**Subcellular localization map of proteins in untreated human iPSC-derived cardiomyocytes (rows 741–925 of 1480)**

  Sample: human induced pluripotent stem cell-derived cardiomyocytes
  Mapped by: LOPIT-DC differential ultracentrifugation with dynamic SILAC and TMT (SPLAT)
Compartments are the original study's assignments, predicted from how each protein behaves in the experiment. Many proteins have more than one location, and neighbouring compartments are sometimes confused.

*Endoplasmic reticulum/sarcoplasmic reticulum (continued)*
{"symbol": "PRKAB2", "protein id": "O43741", "name": "5'-AMP-activated protein kinase subunit beta-2", "note": ""}
{"symbol": "PRKAG1", "protein id": "P54619", "name": "5'-AMP-activated protein kinase subunit gamma-1", "note": ""}
{"symbol": "PRKCSH", "protein id": "P14314", "name": "Glucosidase 2 subunit beta", "note": ""}
{"symbol": "PRXL2A", "protein id": "Q9BRX8", "name": "Peroxiredoxin-like 2A", "note": "annotated in UniProt as cytoplasm and secreted"}
{"symbol": "PTDSS2", "protein id": "Q9BVG9", "name": "Phosphatidylserine synthase 2", "note": ""}
{"symbol": "PTPN1", "protein id": "P18031", "name": "Tyrosine-protein phosphatase non-receptor type 1", "note": ""}
{"symbol": "PTRH2", "protein id": "Q9Y3E5", "name": "Peptidyl-tRNA hydrolase 2, mitochondrial", "note": "annotated in UniProt as mitochondrion"}
{"symbol": "RAB12", "protein id": "Q6IQ22", "name": "Ras-related protein Rab-12", "note": "annotated in UniProt as recycling endosome membrane and lysosome"}
{"symbol": "RAB14", "protein id": "P61106", "name": "Ras-related protein Rab-14", "note": "annotated in UniProt as recycling endosome and early endosome membrane"}
{"symbol": "RAB18", "protein id": "Q9NP72", "name": "Ras-related protein Rab-18", "note": ""}
{"symbol": "RAB3GAP2", "protein id": "Q9H2M9", "name": "Rab3 GTPase-activating protein non-catalytic subunit", "note": ""}
{"symbol": "RAB7A", "protein id": "P51149", "name": "Ras-related protein Rab-7a", "note": "annotated in UniProt as cytoplasmic vesicle and phagosome membrane"}
{"symbol": "RAB8A", "protein id": "P61006", "name": "Ras-related protein Rab-8A", "note": "annotated in UniProt as cell membrane and Golgi"}
{"symbol": "RABL3", "protein id": "Q5HYI8", "name": "Rab-like protein 3", "note": ""}
{"symbol": "RCN1", "protein id": "Q15293", "name": "Reticulocalbin-1", "note": ""}
{"symbol": "RCN2", "protein id": "Q14257", "name": "Reticulocalbin-2", "note": ""}
{"symbol": "RDH11", "protein id": "Q8TC12", "name": "Retinol dehydrogenase 11", "note": ""}
{"symbol": "REEP5", "protein id": "Q00765", "name": "Receptor expression-enhancing protein 5", "note": ""}
{"symbol": "RER1", "protein id": "O15258", "name": "Protein RER1", "note": "annotated in UniProt as Golgi"}
{"symbol": "RINT1", "protein id": "Q6NUQ1", "name": "RAD50-interacting protein 1", "note": ""}
{"symbol": "RPN1", "protein id": "P04843", "name": "Dolichyl-diphosphooligosaccharide--protein glycosyltransferase subunit 1", "note": ""}
{"symbol": "RRBP1", "protein id": "Q9P2E9", "name": "Ribosome-binding protein 1", "note": ""}
{"symbol": "RTN2", "protein id": "O75298", "name": "Reticulon-2", "note": ""}
{"symbol": "RTN3", "protein id": "O95197", "name": "Reticulon-3", "note": ""}
{"symbol": "RTN4", "protein id": "Q9NQC3", "name": "Reticulon-4", "note": ""}
{"symbol": "RYR2", "protein id": "Q92736", "name": "Ryanodine receptor 2", "note": ""}
{"symbol": "RYR3", "protein id": "Q15413", "name": "Ryanodine receptor 3", "note": ""}
{"symbol": "SACM1L", "protein id": "Q9NTJ5", "name": "Phosphatidylinositol-3-phosphatase SAC1", "note": ""}
{"symbol": "SCAMP1", "protein id": "O15126", "name": "Secretory carrier-associated membrane protein 1", "note": "annotated in UniProt as Golgi and recycling endosome membrane"}
{"symbol": "SCAMP3", "protein id": "O14828", "name": "Secretory carrier-associated membrane protein 3", "note": ""}
{"symbol": "SCAMP4", "protein id": "Q969E2", "name": "Secretory carrier-associated membrane protein 4", "note": ""}
{"symbol": "SCFD1", "protein id": "Q8WVM8", "name": "Sec1 family domain-containing protein 1", "note": ""}
{"symbol": "SCFD2", "protein id": "Q8WU76", "name": "Sec1 family domain-containing protein 2", "note": ""}
{"symbol": "SDF2", "protein id": "Q99470", "name": "Stromal cell-derived factor 2", "note": "annotated in UniProt as secreted"}
{"symbol": "SDF2L1", "protein id": "Q9HCN8", "name": "Stromal cell-derived factor 2-like protein 1", "note": ""}
{"symbol": "SEC11A", "protein id": "P67812", "name": "Signal peptidase complex catalytic subunit SEC11A", "note": ""}
{"symbol": "SEC13", "protein id": "P55735", "name": "Protein SEC13 homolog", "note": ""}
{"symbol": "SEC22B", "protein id": "O75396", "name": "Vesicle-trafficking protein SEC22b", "note": ""}
{"symbol": "SEC23A", "protein id": "Q15436", "name": "Protein transport protein Sec23A", "note": ""}
{"symbol": "SEC24B", "protein id": "O95487", "name": "Protein transport protein Sec24B", "note": ""}
{"symbol": "SEC24C", "protein id": "P53992", "name": "Protein transport protein Sec24C", "note": ""}
{"symbol": "SEC24D", "protein id": "O94855", "name": "Protein transport protein Sec24D", "note": ""}
{"symbol": "SEC31A", "protein id": "O94979", "name": "Protein transport protein Sec31A", "note": ""}
{"symbol": "SEC61A1", "protein id": "P61619", "name": "Protein transport protein Sec61 subunit alpha isoform 1", "note": ""}
{"symbol": "SEC61B", "protein id": "P60468", "name": "Protein transport protein Sec61 subunit beta", "note": ""}
{"symbol": "SEC62", "protein id": "Q99442", "name": "Translocation protein SEC62", "note": ""}
{"symbol": "SEC63", "protein id": "Q9UGP8", "name": "Translocation protein SEC63 homolog", "note": ""}
{"symbol": "SELENOF", "protein id": "O60613", "name": "Selenoprotein F", "note": ""}
{"symbol": "SERPINH1", "protein id": "P50454", "name": "Serpin H1", "note": ""}
{"symbol": "SGPL1", "protein id": "O95470", "name": "Sphingosine-1-phosphate lyase 1", "note": ""}
{"symbol": "SLC20A2", "protein id": "Q08357", "name": "Sodium-dependent phosphate transporter 2", "note": "annotated in UniProt as cell membrane and apical cell membrane"}
{"symbol": "SLC27A6", "protein id": "Q9Y2P4", "name": "Long-chain fatty acid transport protein 6", "note": "annotated in UniProt as cell membrane and sarcolemma"}
{"symbol": "SLC39A7", "protein id": "Q92504", "name": "Zinc transporter SLC39A7", "note": ""}
{"symbol": "SLMAP", "protein id": "Q14BN4", "name": "Sarcolemmal membrane-associated protein", "note": ""}
{"symbol": "SNX2", "protein id": "O60749", "name": "Sorting nexin-2", "note": "annotated in UniProt as early endosome membrane and cell projection"}
{"symbol": "SNX5", "protein id": "Q9Y5X3", "name": "Sorting nexin-5", "note": "annotated in UniProt as endosome and early endosome"}
{"symbol": "SNX6", "protein id": "Q9UNH7", "name": "Sorting nexin-6", "note": "annotated in UniProt as early endosome and early endosome membrane"}
{"symbol": "SORT1", "protein id": "Q99523", "name": "Sortilin", "note": ""}
{"symbol": "SPCS2", "protein id": "Q15005", "name": "Signal peptidase complex subunit 2", "note": ""}
{"symbol": "SPCS3", "protein id": "P61009", "name": "Signal peptidase complex subunit 3", "note": ""}
{"symbol": "SPTLC1", "protein id": "O15269", "name": "Serine palmitoyltransferase 1", "note": ""}
{"symbol": "SRP19", "protein id": "P09132", "name": "Signal recognition particle 19 kDa protein", "note": "annotated in UniProt as cytoplasm and nucleus"}
{"symbol": "SRP54", "protein id": "P61011", "name": "Signal recognition particle subunit SRP54", "note": ""}
{"symbol": "SRP68", "protein id": "Q9UHB9", "name": "Signal recognition particle subunit SRP68", "note": ""}
{"symbol": "SRP72", "protein id": "O76094", "name": "Signal recognition particle subunit SRP72", "note": ""}
{"symbol": "SRPRA", "protein id": "P08240", "name": "Signal recognition particle receptor subunit alpha", "note": ""}
{"symbol": "SRPRB", "protein id": "Q9Y5M8", "name": "Signal recognition particle receptor subunit beta", "note": ""}
{"symbol": "SSR1", "protein id": "P43307", "name": "Translocon-associated protein subunit alpha", "note": ""}
{"symbol": "SSR3", "protein id": "Q9UNL2", "name": "Translocon-associated protein subunit gamma", "note": ""}
{"symbol": "SSR4", "protein id": "P51571", "name": "Translocon-associated protein subunit delta", "note": ""}
{"symbol": "STBD1", "protein id": "O95210", "name": "Starch-binding domain-containing protein 1", "note": ""}
{"symbol": "STIM1", "protein id": "Q13586", "name": "Stromal interaction molecule 1", "note": ""}
{"symbol": "STT3A", "protein id": "P46977", "name": "Dolichyl-diphosphooligosaccharide--protein glycosyltransferase subunit STT3A", "note": ""}
{"symbol": "STT3B", "protein id": "Q8TCJ2", "name": "Dolichyl-diphosphooligosaccharide--protein glycosyltransferase subunit STT3B", "note": ""}
{"symbol": "STX12", "protein id": "Q86Y82", "name": "Syntaxin-12", "note": "annotated in UniProt as endosome membrane and Golgi"}
{"symbol": "STX18", "protein id": "Q9P2W9", "name": "Syntaxin-18", "note": ""}
{"symbol": "STX7", "protein id": "O15400", "name": "Syntaxin-7", "note": "annotated in UniProt as early endosome membrane"}
{"symbol": "SURF4", "protein id": "O15260", "name": "Surfeit locus protein 4", "note": ""}
{"symbol": "TAPT1", "protein id": "Q6NXT6", "name": "Transmembrane anterior posterior transformation protein 1 homolog", "note": "annotated in UniProt as cytoplasm and cytoskeleton"}
{"symbol": "TBC1D5", "protein id": "Q92609", "name": "TBC1 domain family member 5", "note": "annotated in UniProt as endosome membrane and cytoplasmic vesicle"}
{"symbol": "TBL2", "protein id": "Q9Y4P3", "name": "Transducin beta-like protein 2", "note": ""}
{"symbol": "TCERG1", "protein id": "O14776", "name": "Transcription elongation regulator 1", "note": "annotated in UniProt as nucleus"}
{"symbol": "TECR", "protein id": "Q9NZ01", "name": "Very-long-chain enoyl-CoA reductase", "note": ""}
{"symbol": "TEX264", "protein id": "Q9Y6I9", "name": "Testis-expressed protein 264", "note": ""}
{"symbol": "TF", "protein id": "P02787", "name": "Serotransferrin", "note": "annotated in UniProt as secreted"}
{"symbol": "TFRC", "protein id": "P02786", "name": "Transferrin receptor protein 1", "note": "annotated in UniProt as cell membrane and melanosome"}
{"symbol": "TMCO1", "protein id": "Q9UM00", "name": "Calcium load-activated calcium channel", "note": ""}
{"symbol": "TMED1", "protein id": "Q13445", "name": "Transmembrane emp24 domain-containing protein 1", "note": ""}
{"symbol": "TMED10", "protein id": "P49755", "name": "Transmembrane emp24 domain-containing protein 10", "note": ""}
{"symbol": "TMED2", "protein id": "Q15363", "name": "Transmembrane emp24 domain-containing protein 2", "note": ""}
{"symbol": "TMED4", "protein id": "Q7Z7H5", "name": "Transmembrane emp24 domain-containing protein 4", "note": ""}
{"symbol": "TMED5", "protein id": "Q9Y3A6", "name": "Transmembrane emp24 domain-containing protein 5", "note": ""}
{"symbol": "TMED9", "protein id": "Q9BVK6", "name": "Transmembrane emp24 domain-containing protein 9", "note": ""}
{"symbol": "TMEM109", "protein id": "Q9BVC6", "name": "Voltage-gated monoatomic cation channel TMEM109", "note": ""}
{"symbol": "TMEM120A", "protein id": "Q9BXJ8", "name": "Transmembrane protein 120A", "note": ""}
{"symbol": "TMEM205", "protein id": "Q6UW68", "name": "Transmembrane protein 205", "note": ""}
{"symbol": "TMEM230", "protein id": "Q96A57", "name": "Transmembrane protein 230", "note": ""}
{"symbol": "TMEM245", "protein id": "Q9H330", "name": "Transmembrane protein 245", "note": ""}
{"symbol": "TMEM33", "protein id": "P57088", "name": "Transmembrane protein 33", "note": ""}
{"symbol": "TMEM41B", "protein id": "Q5BJD5", "name": "Transmembrane protein 41B", "note": ""}
{"symbol": "TMEM43", "protein id": "Q9BTV4", "name": "Transmembrane protein 43", "note": ""}
{"symbol": "TMTC3", "protein id": "Q6ZXV5", "name": "Protein O-mannosyl-transferase TMTC3", "note": ""}
{"symbol": "TMX1", "protein id": "Q9H3N1", "name": "Thioredoxin-related transmembrane protein 1", "note": ""}
{"symbol": "TMX2", "protein id": "Q9Y320", "name": "Thioredoxin-related transmembrane protein 2", "note": ""}
{"symbol": "TMX3", "protein id": "Q96JJ7", "name": "Protein disulfide-isomerase TMX3", "note": ""}
{"symbol": "TMX4", "protein id": "Q9H1E5", "name": "Thioredoxin-related transmembrane protein 4", "note": ""}
{"symbol": "TOR1A", "protein id": "O14656", "name": "Torsin-1A", "note": ""}
{"symbol": "TRAPPC11", "protein id": "Q7Z392", "name": "Trafficking protein particle complex subunit 11", "note": "annotated in UniProt as Golgi"}
{"symbol": "TRAPPC12", "protein id": "Q8WVT3", "name": "Trafficking protein particle complex subunit 12", "note": ""}
{"symbol": "TRAPPC3", "protein id": "O43617", "name": "Trafficking protein particle complex subunit 3", "note": ""}
{"symbol": "TRAPPC8", "protein id": "Q9Y2L5", "name": "Trafficking protein particle complex subunit 8", "note": "annotated in UniProt as Golgi"}
{"symbol": "TUSC3", "protein id": "Q13454", "name": "Dolichyl-diphosphooligosaccharide--protein glycosyltransferase subunit TUSC3", "note": ""}
{"symbol": "TXNDC12", "protein id": "O95881", "name": "Thioredoxin domain-containing protein 12", "note": ""}
{"symbol": "TXNDC5", "protein id": "Q8NBS9", "name": "Thioredoxin domain-containing protein 5", "note": ""}
{"symbol": "UBAC2", "protein id": "Q8NBM4", "name": "Ubiquitin-associated domain-containing protein 2", "note": ""}
{"symbol": "UBE4A", "protein id": "Q14139", "name": "Ubiquitin conjugation factor E4 A", "note": "annotated in UniProt as cytoplasm"}
{"symbol": "UBXN4", "protein id": "Q92575", "name": "UBX domain-containing protein 4", "note": ""}
{"symbol": "UFL1", "protein id": "O94874", "name": "E3 UFM1-protein ligase 1", "note": ""}
{"symbol": "UGGT1", "protein id": "Q9NYU2", "name": "UDP-glucose:glycoprotein glucosyltransferase 1", "note": ""}
{"symbol": "USE1", "protein id": "Q9NZ43", "name": "Vesicle transport protein USE1", "note": ""}
{"symbol": "VAPA", "protein id": "Q9P0L0", "name": "Vesicle-associated membrane protein-associated protein A", "note": ""}
{"symbol": "VAPB", "protein id": "O95292", "name": "Vesicle-associated membrane protein-associated protein B/C", "note": ""}
{"symbol": "VAT1", "protein id": "Q99536", "name": "Synaptic vesicle membrane protein VAT-1 homolog", "note": "annotated in UniProt as cytoplasm and mitochondrion"}
{"symbol": "VEZT", "protein id": "Q9HBM0", "name": "Vezatin", "note": "annotated in UniProt as cell membrane and cell projection"}
{"symbol": "VKORC1", "protein id": "Q9BQB6", "name": "Vitamin K epoxide reductase complex subunit 1", "note": ""}
{"symbol": "VKORC1L1", "protein id": "Q8N0U8", "name": "Vitamin K epoxide reductase complex subunit 1-like protein 1", "note": ""}
{"symbol": "VPS26A", "protein id": "O75436", "name": "Vacuolar protein sorting-associated protein 26A", "note": "annotated in UniProt as cytoplasm and endosome membrane"}
{"symbol": "VPS26C", "protein id": "O14972", "name": "Vacuolar protein sorting-associated protein 26C", "note": "annotated in UniProt as endosome"}
{"symbol": "VPS29", "protein id": "Q9UBQ0", "name": "Vacuolar protein sorting-associated protein 29", "note": "annotated in UniProt as cytoplasm and membrane"}
{"symbol": "VPS35", "protein id": "Q96QK1", "name": "Vacuolar protein sorting-associated protein 35", "note": "annotated in UniProt as cytoplasm and membrane"}
{"symbol": "VPS35L", "protein id": "Q7Z3J2", "name": "VPS35 endosomal protein-sorting factor-like", "note": ""}
{"symbol": "WASHC4", "protein id": "Q2M389", "name": "WASH complex subunit 4", "note": "annotated in UniProt as early endosome"}
{"symbol": "WFS1", "protein id": "O76024", "name": "Wolframin", "note": ""}
{"symbol": "XXYLT1", "protein id": "Q8NBI6", "name": "Xyloside xylosyltransferase 1", "note": ""}
{"symbol": "YIPF5", "protein id": "Q969M3", "name": "Protein YIPF5", "note": ""}
{"symbol": "ZMPSTE24", "protein id": "O75844", "name": "CAAX prenyl protease 1 homolog", "note": ""}
{"symbol": "ZW10", "protein id": "O43264", "name": "Centromere/kinetochore protein zw10 homolog", "note": ""}

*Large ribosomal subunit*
{"gene": "ABCF1", "accession": "Q8NE71", "protein name": "ATP-binding cassette sub-family F member 1", "note": ""}
{"gene": "AGO2", "accession": "Q9UKV8", "protein name": "Protein argonaute-2", "note": ""}
{"gene": "ARGLU1", "accession": "Q9NWB6", "protein name": "Arginine and glutamate-rich protein 1", "note": "annotated in UniProt as nucleus and chromosome"}
{"gene": "BTF3", "accession": "P20290", "protein name": "Transcription factor BTF3", "note": ""}
{"gene": "CCDC124", "accession": "Q96CT7", "protein name": "Coiled-coil domain-containing protein 124", "note": ""}
{"gene": "DAZAP1", "accession": "Q96EP5", "protein name": "DAZ-associated protein 1", "note": ""}
{"gene": "DDX17", "accession": "Q92841", "protein name": "Probable ATP-dependent RNA helicase DDX17", "note": ""}
{"gene": "DDX39B", "accession": "Q13838", "protein name": "Spliceosome RNA helicase DDX39B", "note": ""}
{"gene": "DDX3X", "accession": "O00571", "protein name": "ATP-dependent RNA helicase DDX3X", "note": ""}
{"gene": "DHX29", "accession": "Q7Z478", "protein name": "ATP-dependent RNA helicase DHX29", "note": ""}
{"gene": "DHX9", "accession": "Q08211", "protein name": "ATP-dependent RNA helicase A", "note": ""}
{"gene": "DNAJC9", "accession": "Q8WXX5", "protein name": "DnaJ homolog subfamily C member 9", "note": ""}
{"gene": "DRG1", "accession": "Q9Y295", "protein name": "Developmentally-regulated GTP-binding protein 1", "note": ""}
{"gene": "DSP", "accession": "P15924", "protein name": "Desmoplakin", "note": ""}
{"gene": "FARSA", "accession": "Q9Y285", "protein name": "Phenylalanine--tRNA ligase alpha subunit", "note": ""}
{"gene": "FARSB", "accession": "Q9NSD9", "protein name": "Phenylalanine--tRNA ligase beta subunit", "note": ""}
{"gene": "FKBP3", "accession": "Q00688", "protein name": "Peptidyl-prolyl cis-trans isomerase FKBP3", "note": "annotated in UniProt as nucleus"}
{"gene": "FUBP3", "accession": "Q96I24", "protein name": "Far upstream element-binding protein 3", "note": "annotated in UniProt as nucleus"}
{"gene": "GCN1", "accession": "Q92616", "protein name": "Stalled ribosome sensor GCN1", "note": ""}
{"gene": "HMX3", "accession": "A6NHT5", "protein name": "Homeobox protein HMX3", "note": "annotated in UniProt as nucleus"}
{"gene": "HNRNPAB", "accession": "Q99729", "protein name": "Heterogeneous nuclear ribonucleoprotein A/B", "note": ""}
{"gene": "HNRNPH1", "accession": "P31943", "protein name": "Heterogeneous nuclear ribonucleoprotein H", "note": "annotated in UniProt as nucleus and nucleoplasm"}
{"gene": "HNRNPH3", "accession": "P31942", "protein name": "Heterogeneous nuclear ribonucleoprotein H3", "note": "annotated in UniProt as nucleus"}
{"gene": "HNRNPLL", "accession": "Q8WVV9", "protein name": "Heterogeneous nuclear ribonucleoprotein L-like", "note": ""}
{"gene": "ILF3", "accession": "Q12906", "protein name": "Interleukin enhancer-binding factor 3", "note": ""}
{"gene": "MATR3", "accession": "P43243", "protein name": "Matrin-3", "note": "annotated in UniProt as nucleus"}
{"gene": "METAP2", "accession": "P50579", "protein name": "Methionine aminopeptidase 2", "note": ""}
{"gene": "NACA", "accession": "E9PAV3", "protein name": "Nascent polypeptide-associated complex subunit alpha, muscle-specific form", "note": ""}
{"gene": "NHP2", "accession": "Q9NX24", "protein name": "H/ACA ribonucleoprotein complex subunit 2", "note": "annotated in UniProt as nucleus and nucleolus"}
{"gene": "NMT1", "accession": "P30419", "protein name": "Glycylpeptide N-tetradecanoyltransferase 1", "note": ""}
{"gene": "NONO", "accession": "Q15233", "protein name": "Non-POU domain-containing octamer-binding protein", "note": "annotated in UniProt as nucleus and nucleolus"}
{"gene": "PA2G4", "accession": "Q9UQ80", "protein name": "Proliferation-associated protein 2G4", "note": ""}
{"gene": "PELO", "accession": "Q9BRX2", "protein name": "Protein pelota homolog", "note": ""}
{"gene": "PRKDC", "accession": "P78527", "protein name": "DNA-dependent protein kinase catalytic subunit", "note": ""}
{"gene": "PRKRA", "accession": "O75569", "protein name": "Interferon-inducible double-stranded RNA-dependent protein kinase activator A", "note": ""}
{"gene": "PTBP2", "accession": "Q9UKA9", "protein name": "Polypyrimidine tract-binding protein 2", "note": "annotated in UniProt as nucleus"}
{"gene": "QKI", "accession": "Q96PU8", "protein name": "KH domain-containing RNA-binding protein QKI", "note": ""}
{"gene": "RBM14", "accession": "Q96PK6", "protein name": "RNA-binding protein 14", "note": ""}
{"gene": "RPL10", "accession": "P27635", "protein name": "Large ribosomal subunit protein uL16", "note": ""}
{"gene": "RPL10A", "accession": "P62906", "protein name": "Large ribosomal subunit protein uL1", "note": ""}
{"gene": "RPL11", "accession": "P62913", "protein name": "Large ribosomal subunit protein uL5", "note": ""}
{"gene": "RPL12", "accession": "P30050", "protein name": "Large ribosomal subunit protein uL11", "note": ""}
{"gene": "RPL13", "accession": "P26373", "protein name": "Large ribosomal subunit protein eL13", "note": ""}
{"gene": "RPL13A", "accession": "P40429", "protein name": "Large ribosomal subunit protein uL13", "note": ""}
{"gene": "RPL14", "accession": "P50914", "protein name": "Large ribosomal subunit protein eL14", "note": ""}
{"gene": "RPL15", "accession": "P61313", "protein name": "Large ribosomal subunit protein eL15", "note": ""}
{"gene": "RPL17", "accession": "P18621", "protein name": "Large ribosomal subunit protein uL22", "note": ""}
{"gene": "RPL18", "accession": "Q07020", "protein name": "Large ribosomal subunit protein eL18", "note": ""}